Hordeum vulgare A0A287P7E4, Elongation factor 1-alpha

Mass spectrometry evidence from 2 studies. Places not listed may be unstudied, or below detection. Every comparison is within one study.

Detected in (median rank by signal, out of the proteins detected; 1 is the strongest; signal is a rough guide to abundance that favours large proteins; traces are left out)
root tip | #6 of 3900 (1 study)
root | #37 of 1900 (1 study)
shoot | #56 of 1800 (1 study)

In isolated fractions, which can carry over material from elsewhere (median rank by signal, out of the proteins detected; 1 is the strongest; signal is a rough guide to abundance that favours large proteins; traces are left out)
root tip, chromosome-depleted fraction | #5 of 4200 (1 study)
root tip, chromosomes | #18 of 3400 (1 study)